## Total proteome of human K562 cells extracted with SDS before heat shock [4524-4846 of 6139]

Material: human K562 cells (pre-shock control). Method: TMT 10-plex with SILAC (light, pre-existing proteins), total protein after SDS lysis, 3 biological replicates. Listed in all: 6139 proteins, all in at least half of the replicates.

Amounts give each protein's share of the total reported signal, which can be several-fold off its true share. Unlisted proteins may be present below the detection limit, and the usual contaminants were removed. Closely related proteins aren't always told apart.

CEP97 (Centrosomal protein of 97 kDa): 23 ppm; DTNBP1 (Dysbindin): 23 ppm; SF3B5 (Splicing factor 3B subunit 5): 23 ppm; ZFPM1 (Zinc finger protein ZFPM1): 23 ppm; NECAP1 (Adaptin ear-binding coat-associated protein 1): 23 ppm; EMC4 (ER membrane protein complex subunit 4): 23 ppm; UBIAD1 (UbiA prenyltransferase domain-containing protein 1): 23 ppm; NAGK (N-acetyl-D-glucosamine kinase): 23 ppm; CCNL1 (Cyclin-L1): 23 ppm; BLOC1S4 (Biogenesis of lysosome-related organelles complex 1 subunit 4): 23 ppm; DPAGT1 (UDP-N-acetylglucosamine--dolichyl-phosphate N-acetylglucosaminephosphotransferase): 23 ppm; GMFB (Glia maturation factor beta): 23 ppm; DTL (Denticleless protein homolog): 23 ppm; L3MBTL2 (Lethal(3)malignant brain tumor-like protein 2): 23 ppm; HS1BP3 (HCLS1-binding protein 3): 23 ppm; MRPS11 (Small ribosomal subunit protein uS11m): 23 ppm; GPCPD1 (Glycerophosphocholine phosphodiesterase GPCPD1): 23 ppm; USP32 (Ubiquitin carboxyl-terminal hydrolase 32): 23 ppm; MAP7 (Ensconsin): 23 ppm; IFRD1 (Interferon-related developmental regulator 1): 23 ppm; THEM6 (Protein THEM6): 23 ppm; DNPH1 (5-hydroxymethyl-dUMP N-hydrolase): 23 ppm; XXYLT1 (Xyloside xylosyltransferase 1): 23 ppm; PCGF6 (Polycomb group RING finger protein 6): 23 ppm; ARID3B (AT-rich interactive domain-containing protein 3B): 23 ppm; NADSYN1 (Glutamine-dependent NAD(+) synthetase): 23 ppm; TRAM1 (Translocating chain-associated membrane protein 1): 23 ppm; ZEB2 (Zinc finger E-box binding homeobox 2): 23 ppm; PIK3CA (Phosphatidylinositol 4,5-bisphosphate 3-kinase catalytic subunit alpha isoform): 23 ppm.
POU2F1 (POU domain protein): 23 ppm; CIAO2B (Cytosolic iron-sulfur assembly component 2B): 23 ppm; PIR (Pirin): 23 ppm; NR3C1 (Glucocorticoid receptor): 23 ppm; ZNF593 (Zinc finger protein 593): 23 ppm; HS2ST1 (Heparan sulfate 2-O-sulfotransferase 1): 23 ppm; ATP6AP2 (Renin receptor): 23 ppm; MAN2A2 (Alpha-mannosidase): 22 ppm; SCAMP2 (Secretory carrier-associated membrane protein 2): 22 ppm; ITPA (Inosine triphosphate pyrophosphatase): 22 ppm; PDF (Peptide deformylase, mitochondrial): 22 ppm; ABHD10 (Palmitoyl-protein thioesterase ABHD10, mitochondrial): 22 ppm; GPAT4 (Glycerol-3-phosphate acyltransferase 4): 22 ppm; SERINC1 (Serine incorporator 1): 22 ppm; DIS3L2 (DIS3-like exonuclease 2): 22 ppm; NDUFS4 (NADH dehydrogenase [ubiquinone] iron-sulfur protein 4, mitochondrial): 22 ppm; COG3 (Conserved oligomeric Golgi complex subunit 3): 22 ppm; CTBS (Di-N-acetylchitobiase): 22 ppm; PHLPP1 (PH domain leucine-rich repeat-containing protein phosphatase 1): 22 ppm; LIAS (Lipoyl synthase, mitochondrial): 22 ppm; MTHFS (5-formyltetrahydrofolate cyclo-ligase): 22 ppm; NDE1 (Nuclear distribution protein nudE homolog 1): 22 ppm; TTC7B (Tetratricopeptide repeat protein 7B): 22 ppm; APPL1 (DCC-interacting protein 13-alpha): 22 ppm; APOBEC3G (DNA dC->dU-editing enzyme APOBEC-3G): 22 ppm; APAF1 (Apoptotic protease-activating factor 1): 22 ppm; PTBP2 (Polypyrimidine tract-binding protein 2): 22 ppm; LAGE3 (EKC/KEOPS complex subunit LAGE3): 22 ppm; AMMECR1 (Nuclear protein AMMECR1): 22 ppm.
ADPGK (ADP-dependent glucokinase): 22 ppm; UBQLN2 (Ubiquilin-2): 22 ppm; HAGH (Hydroxyacylglutathione hydrolase, mitochondrial): 22 ppm; RAC3 (Ras-related C3 botulinum toxin substrate 3): 22 ppm; TSEN54 (tRNA-splicing endonuclease subunit Sen54): 22 ppm; HSPA13 (Heat shock 70 kDa protein 13): 22 ppm; UBXN8 (UBX domain-containing protein 8): 22 ppm; UBAP1 (Ubiquitin-associated protein 1): 22 ppm; ZCCHC7 (Zinc finger CCHC domain-containing protein 7): 22 ppm; AMBRA1 (Activating molecule in BECN1-regulated autophagy protein 1): 22 ppm; F5H5P2 (2-oxoisovalerate dehydrogenase subunit alpha): 22 ppm; ICAM2 (Intercellular adhesion molecule 2): 22 ppm; PHF23 (PHD finger protein 23): 22 ppm; INTS6 (Integrator complex subunit 6): 22 ppm; TRMT61A (tRNA (adenine(58)-N(1))-methyltransferase catalytic subunit TRMT61A): 22 ppm; NT5C3B (7-methylguanosine phosphate-specific 5'-nucleotidase): 22 ppm; MOB2 (MOB kinase activator 2): 22 ppm; RNF141 (RING finger protein 141): 22 ppm; CACTIN (Splicing factor Cactin): 22 ppm; FASTKD3 (FAST kinase domain-containing protein 3, mitochondrial): 22 ppm; CMTM3 (CKLF-like MARVEL transmembrane domain-containing protein 3): 22 ppm; HMG20B (SWI/SNF-related matrix-associated actin-dependent regulator of chromatin subfamily E member 1-related): 22 ppm; MITD1 (MIT domain-containing protein 1): 22 ppm; TROAP (Tastin): 22 ppm; VTI1A (Vesicle transport through interaction with t-SNAREs homolog 1A): 22 ppm; MCAT (Malonyl-CoA-acyl carrier protein transacylase, mitochondrial): 22 ppm; SUDS3 (Sin3 histone deacetylase corepressor complex component SDS3): 22 ppm; SNRPF (Small nuclear ribonucleoprotein F): 22 ppm; TTC5 (Tetratricopeptide repeat protein 5): 22 ppm.
LCMT2 (tRNA wybutosine-synthesizing protein 4): 22 ppm; GLTP (Glycolipid transfer protein): 21 ppm; GNG5 (Guanine nucleotide-binding protein G(I)/G(S)/G(O) subunit gamma-5): 21 ppm; PEX19 (Peroxisomal biogenesis factor 19): 21 ppm; DSCR3 (Down syndrome critical region protein 3): 21 ppm; RENBP (N-acylglucosamine 2-epimerase): 21 ppm; AKR1C3 (Aldo-keto reductase family 1 member C3): 21 ppm; NEDD4L (E3 ubiquitin-protein ligase NEDD4-like): 21 ppm; UBE2F (NEDD8-conjugating enzyme UBE2F): 21 ppm; SLC25A15 (Mitochondrial ornithine transporter 1): 21 ppm; CDC25C (M-phase inducer phosphatase 3): 21 ppm; ZBTB48 (Zinc finger and BTB domain-containing protein 48): 21 ppm; TUBGCP6 (Gamma-tubulin complex component 6): 21 ppm; TSPAN13 (Tetraspanin-13): 21 ppm; STMN3 (Stathmin-3): 21 ppm; BLOC1S3 (Biogenesis of lysosome-related organelles complex 1 subunit 3): 21 ppm; MELK (Maternal embryonic leucine zipper kinase): 21 ppm; ANK3 (Ankyrin-3): 21 ppm; TBPL1 (TATA box-binding protein-like 1): 21 ppm; RELN (Reelin): 21 ppm; CENPQ (Centromere protein Q): 21 ppm; PEX5 (Peroxisomal targeting signal 1 receptor): 21 ppm; NAP1L5 (Nucleosome assembly protein 1-like 5): 21 ppm; SEP15 (15 kDa selenoprotein): 21 ppm; MBD4 (Methyl-CpG-binding domain protein 4): 21 ppm; HSD17B7 (3-keto-steroid reductase/17-beta-hydroxysteroid dehydrogenase 7): 21 ppm; ELOVL1 (Very long chain fatty acid elongase 1): 21 ppm; DCAF16 (DDB1- and CUL4-associated factor 16): 21 ppm; IFITM3 (Interferon-induced transmembrane protein 3): 21 ppm.
PLEKHM2 (Pleckstrin homology domain-containing family M member 2): 21 ppm; ITM2A (Integral membrane protein 2A): 21 ppm; SSFA2 (Sperm-specific antigen 2): 21 ppm; KYAT1 (Cysteine conjugate-beta lyase cytoplasmic (Glutamine transaminase K, kyneurenine aminotransferase), isoform CRA_b): 21 ppm; EOGT (EGF domain-specific O-linked N-acetylglucosamine transferase): 21 ppm; CA13 (Carbonic anhydrase 13): 21 ppm; STARD3NL (MLN64 N-terminal domain homolog): 21 ppm; RP2 (Protein XRP2): 21 ppm; WWP1 (NEDD4-like E3 ubiquitin-protein ligase WWP1): 21 ppm; GGA2 (ADP-ribosylation factor-binding protein GGA2): 21 ppm; GRAP2 (GRB2-related adapter protein 2): 21 ppm; BRI3BP (BRI3-binding protein): 21 ppm; NUPL2 (Nucleoporin-like protein 2): 21 ppm; TMEM87B (Transmembrane protein 87B): 21 ppm; MTMR9 (Myotubularin-related protein 9): 21 ppm; LIN7C (Lin-7 homolog C (C. elegans), isoform CRA_b): 21 ppm; B4GAT1 (Beta-1,4-glucuronyltransferase 1): 21 ppm; AIDA (Axin interactor, dorsalization-associated protein): 21 ppm; ATPAF2 (ATP synthase mitochondrial F1 complex assembly factor 2): 21 ppm; RNPC3 (RNA-binding region-containing protein 3): 21 ppm; SCLT1 (Sodium channel and clathrin linker 1): 21 ppm; COX7C (Cytochrome c oxidase subunit 7C, mitochondrial): 21 ppm; MTMR14 (Phosphatidylinositol-3,5-bisphosphate 3-phosphatase MTMR14): 21 ppm; SPECC1L (Cytospin-A): 21 ppm; EGLN1 (Egl nine homolog 1): 21 ppm; CIB1 (Calcium and integrin-binding protein 1): 21 ppm; PLEKHO2 (Pleckstrin homology domain-containing family O member 2): 20 ppm; ZNF280C (Zinc finger protein 280C): 20 ppm; WEE1 (Wee1-like protein kinase): 20 ppm.
SGMS1 (Phosphatidylcholine:ceramide cholinephosphotransferase 1): 20 ppm; PPP1R12C (Protein phosphatase 1 regulatory subunit 12C): 20 ppm; GIGYF1 (GRB10-interacting GYF protein 1): 20 ppm; TARBP1 (tRNA (guanosine(18)-2'-O)-methyltransferase TARBP1): 20 ppm; TUBA1C (Tubulin alpha-1C chain): 20 ppm; LRRC8A (Volume-regulated anion channel subunit LRRC8A): 20 ppm; DYNLRB1 (Dynein light chain roadblock-type 1): 20 ppm; XYLB (Xylulose kinase): 20 ppm; GSK3B (Glycogen synthase kinase-3 beta): 20 ppm; GSPT2 (Eukaryotic peptide chain release factor GTP-binding subunit ERF3B): 20 ppm; TBC1D22A (TBC1 domain family member 22A): 20 ppm; ZBTB7B (Zinc finger and BTB domain-containing protein 7B): 20 ppm; SYNJ1 (Synaptojanin-1): 20 ppm; PLSCR1 (Phospholipid scramblase 1): 20 ppm; ACTR6 (Actin-related protein 6): 20 ppm; BORCS6 (BLOC-1-related complex subunit 6): 20 ppm; BRCA1 (Breast cancer type 1 susceptibility protein): 20 ppm; TSC2 (Tuberin): 20 ppm; THEMIS2 (Protein THEMIS2): 20 ppm; TBC1D2 (TBC1 domain family member 2A): 20 ppm; ILVBL (2-hydroxyacyl-CoA lyase 2): 20 ppm; MCM10 (MCM10 minichromosome maintenance deficient 10 (S. cerevisiae), isoform CRA_b): 20 ppm; WIZ (Protein Wiz): 20 ppm; PIGA (Phosphatidylinositol N-acetylglucosaminyltransferase subunit A): 20 ppm; H2AC6 (Histone H2A type 1-C): 20 ppm; RAB6B (Ras-related protein Rab-6B): 20 ppm; UTRN (Utrophin): 20 ppm; PGPEP1 (Pyroglutamyl-peptidase 1): 20 ppm; CSNK1D (Casein kinase I isoform delta): 20 ppm.
JTB (Protein JTB): 20 ppm; ZNF800 (Zinc finger protein 800): 20 ppm; AP5Z1 (AP-5 complex subunit zeta-1): 20 ppm; SHROOM1 (Protein Shroom1): 20 ppm; MIB1 (E3 ubiquitin-protein ligase MIB1): 20 ppm; MAN1B1 (alpha-1,2-Mannosidase): 20 ppm; PSAP (Prosaposin): 20 ppm; SPATS2 (Spermatogenesis-associated serine-rich protein 2): 20 ppm; OSBPL2 (Oxysterol-binding protein-related protein 2): 20 ppm; TMEM9 (Transmembrane protein 9): 20 ppm; BCKDK (Branched-chain alpha-ketoacid dehydrogenase kinase): 20 ppm; COL6A1 (Collagen alpha-1(VI) chain): 20 ppm; ICE2 (Little elongation complex subunit 2): 20 ppm; WDR41 (WD repeat-containing protein 41): 19 ppm; CD151 (Tetraspanin): 19 ppm; COQ8A (Atypical kinase COQ8A, mitochondrial): 19 ppm; SUPT3H (Transcription initiation protein SPT3 homolog): 19 ppm; DIS3L (DIS3-like exonuclease 1): 19 ppm; FYCO1 (FYVE and coiled-coil domain-containing protein 1): 19 ppm; TASOR2 (Protein TASOR 2): 19 ppm; KCNH2 (Voltage-gated inwardly rectifying potassium channel KCNH2): 19 ppm; OSTC (Oligosaccharyltransferase complex subunit OSTC): 19 ppm; DCTN6 (Dynactin subunit 6): 19 ppm; CBR4 (Carbonyl reductase family member 4): 19 ppm; RABEP2 (Rab GTPase-binding effector protein 2): 19 ppm; TOMM22 (Mitochondrial import receptor subunit TOM22 homolog): 19 ppm; FBXL18 (F-box/LRR-repeat protein 18): 19 ppm; CUEDC2 (CUE domain-containing protein 2): 19 ppm; HMBOX1 (Homeobox-containing protein 1): 19 ppm.
NUDT16 (U8 snoRNA-decapping enzyme): 19 ppm; GLA (Alpha-galactosidase A): 19 ppm; TIMM22 (Mitochondrial import inner membrane translocase subunit Tim22): 19 ppm; ASDURF (ASNSD1 upstream open reading frame protein): 19 ppm; DVL2 (Segment polarity protein dishevelled homolog DVL-2): 19 ppm; UBQLN1 (Ubiquilin-1): 19 ppm; PRTFDC1 (Phosphoribosyltransferase domain-containing protein 1): 19 ppm; MOCS3 (Adenylyltransferase and sulfurtransferase MOCS3): 19 ppm; UBN1 (Ubinuclein-1): 19 ppm; USP46 (Ubiquitin carboxyl-terminal hydrolase 46): 19 ppm; PMS2 (Mismatch repair endonuclease PMS2): 19 ppm; SH3GL3 (Endophilin-A3): 19 ppm; ATXN7L3B (Ataxin-7-like protein 3B): 19 ppm; NEK1 (Serine/threonine-protein kinase Nek1): 19 ppm; PACSIN3 (Protein kinase C and casein kinase substrate in neurons protein 3): 19 ppm; ZMIZ1 (Zinc finger MIZ domain-containing protein 1): 19 ppm; GNPNAT1 (Glucosamine 6-phosphate N-acetyltransferase): 19 ppm; BCKDHB (2-oxoisovalerate dehydrogenase subunit beta, mitochondrial): 19 ppm; LDLRAP1 (Low density lipoprotein receptor adapter protein 1): 19 ppm; AP4E1 (AP-4 complex subunit epsilon-1): 19 ppm; HINT3 (Adenosine 5'-monophosphoramidase HINT3): 19 ppm; ZNF512B (Zinc finger protein 512B): 19 ppm; UBE2G2 (Ubiquitin-conjugating enzyme E2 G2): 19 ppm; ECSIT (Evolutionarily conserved signaling intermediate in Toll pathway, mitochondrial): 19 ppm; USF2 (Upstream stimulatory factor 2): 19 ppm; CLEC16A (Protein CLEC16A): 19 ppm; SH3BGRL2 (SH3 domain-binding glutamic acid-rich-like protein 2): 19 ppm; ZNFX1 (NFX1-type zinc finger-containing protein 1): 19 ppm; COQ7 (5-demethoxyubiquinone hydroxylase, mitochondrial): 19 ppm.
BID (BH3-interacting domain death agonist): 19 ppm; INTS5 (Integrator complex subunit 5): 19 ppm; COL11A1 (Collagen alpha-1(XI) chain): 19 ppm; AP1S2 (AP-1 complex subunit sigma-2): 19 ppm; NPAT (Protein NPAT): 19 ppm; TATDN3 (Putative deoxyribonuclease TATDN3): 19 ppm; RGN (Regucalcin): 19 ppm; PLIN2 (Perilipin-2): 19 ppm; EXO1 (Exonuclease 1): 19 ppm; MYH16 (Putative uncharacterized protein MYH16): 19 ppm; TSPAN3 (Tetraspanin-3): 19 ppm; CDC42EP1 (Cdc42 effector protein 1): 19 ppm; GPN3 (GPN-loop GTPase 3): 19 ppm; ELMSAN1 (ELM2 and SANT domain-containing protein 1): 18 ppm; DERL1 (Derlin): 18 ppm; HGFAC (Hepatocyte growth factor activator): 18 ppm; CIAO1 (Probable cytosolic iron-sulfur protein assembly protein CIAO1): 18 ppm; ERGIC2 (Endoplasmic reticulum-Golgi intermediate compartment protein 2): 18 ppm; FAHD1 (Oxaloacetate tautomerase FAHD1, mitochondrial): 18 ppm; CALCOCO1 (Calcium-binding and coiled-coil domain-containing protein 1): 18 ppm; E4F1 (Transcription factor E4F1): 18 ppm; PPP3CB (Serine/threonine-protein phosphatase 2B catalytic subunit beta isoform): 18 ppm; C16ORF58 (RUS1 family protein C16orf58): 18 ppm; TAF5 (Transcription initiation factor TFIID subunit 5): 18 ppm; FAM175A (BRCA1-A complex subunit Abraxas): 18 ppm; ALAD (Delta-aminolevulinic acid dehydratase): 18 ppm; SNX30 (Sorting nexin-30): 18 ppm; OGFOD2 (2-oxoglutarate and iron-dependent oxygenase domain-containing protein 2): 18 ppm; LEPR (Leptin receptor): 18 ppm.
EIF4EBP1 (Eukaryotic translation initiation factor 4E-binding protein 1): 18 ppm; RAB3A (Ras-related protein Rab-3A): 18 ppm; RIOK3 (Serine/threonine-protein kinase RIO3): 18 ppm; ANKRD54 (Ankyrin repeat domain-containing protein 54): 18 ppm; TRMT10A (tRNA methyltransferase 10 homolog A): 18 ppm; SDSL (Serine dehydratase-like): 18 ppm; VKORC1L1 (Vitamin K epoxide reductase complex subunit 1-like protein 1): 18 ppm; FNDC3B (Fibronectin type III domain-containing protein 3B): 18 ppm; SPG7 (Mitochondrial inner membrane m-AAA protease component paraplegin): 18 ppm; KAT8 (Histone acetyltransferase KAT8): 18 ppm; TRAF6 (TNF receptor-associated factor 6): 18 ppm; GMFG (Glia maturation factor gamma): 18 ppm; PITX1 (Pituitary homeobox 1): 18 ppm; C15ORF57 (Coiled-coil domain containing 32, isoform CRA_e): 18 ppm; DNM1 (Dynamin-1): 18 ppm; MACC1 (Metastasis-associated in colon cancer protein 1): 18 ppm; HECTD4 (Probable E3 ubiquitin-protein ligase HECTD4): 18 ppm; TANK (TRAF family member-associated NF-kappa-B activator): 18 ppm; TIMM8B (Mitochondrial import inner membrane translocase subunit Tim8 B): 18 ppm; ERG28 (Ergosterol biosynthetic protein 28 homolog): 18 ppm; GON7 (EKC/KEOPS complex subunit GON7): 18 ppm; FAM234A (Protein FAM234A): 18 ppm; FAM78A (Protein FAM78A): 18 ppm; IP6K1 (Inositol hexakisphosphate kinase 1): 18 ppm; COQ5 (2-methoxy-6-polyprenyl-1,4-benzoquinol methylase, mitochondrial): 18 ppm; ZC3H3 (Zinc finger CCCH domain-containing protein 3): 18 ppm; ETHE1 (Persulfide dioxygenase ETHE1, mitochondrial): 18 ppm; PVR (Poliovirus receptor): 18 ppm; DTX2 (Probable E3 ubiquitin-protein ligase DTX2): 18 ppm.
DECR2 (Peroxisomal 2,4-dienoyl-CoA reductase): 18 ppm; PPP3CA (Protein phosphatase 3 catalytic subunit alpha): 17 ppm; TMEM208 (Transmembrane protein 208): 17 ppm; ZNF830 (Zinc finger protein 830): 17 ppm; NRF1 (Nuclear respiratory factor 1): 17 ppm; RANBP6 (Ran-binding protein 6): 17 ppm; PDSS2 (All trans-polyprenyl-diphosphate synthase PDSS2): 17 ppm; POFUT2 (GDP-fucose protein O-fucosyltransferase 2): 17 ppm; AIRIM (AFG2-interacting ribosome maturation factor): 17 ppm; PRUNE1 (Exopolyphosphatase PRUNE1): 17 ppm; KEL (Kell blood group glycoprotein): 17 ppm; FYB1 (FYN-binding protein 1): 17 ppm; NUDT16L1 (Tudor-interacting repair regulator protein): 17 ppm; INTS8 (Integrator complex subunit 8): 17 ppm; RGPD3 (RanBP2-like and GRIP domain-containing protein 3): 17 ppm; CEP55 (Centrosomal protein of 55 kDa): 17 ppm; SC5D (Lathosterol oxidase): 17 ppm; BUD13 (BUD13 homolog): 17 ppm; TRMT12 (tRNA wybutosine-synthesizing protein 2 homolog): 17 ppm; VIPAS39 (Spermatogenesis-defective protein 39 homolog): 17 ppm; PMF1 (Polyamine-modulated factor 1): 17 ppm; MKNK1 (MAP kinase-interacting serine/threonine-protein kinase 1): 17 ppm; NSMAF (Protein FAN): 17 ppm; NEU1 (Sialidase-1): 17 ppm; GALNT12 (Polypeptide N-acetylgalactosaminyltransferase 12): 17 ppm; ZNHIT3 (Zinc finger HIT domain-containing protein 3): 17 ppm; AMMECR1L (AMMECR1-like protein): 17 ppm; TANGO6 (Transport and Golgi organization protein 6 homolog): 17 ppm; SLC35F6 (Solute carrier family 35 member F6): 17 ppm.
CDCA5 (Sororin): 17 ppm; CHD3 (Chromodomain-helicase-DNA-binding protein 3): 17 ppm; PYROXD1 (Pyridine nucleotide-disulfide oxidoreductase domain-containing protein 1): 17 ppm; SLC25A46 (Mitochondrial outer membrane protein SLC25A46): 17 ppm.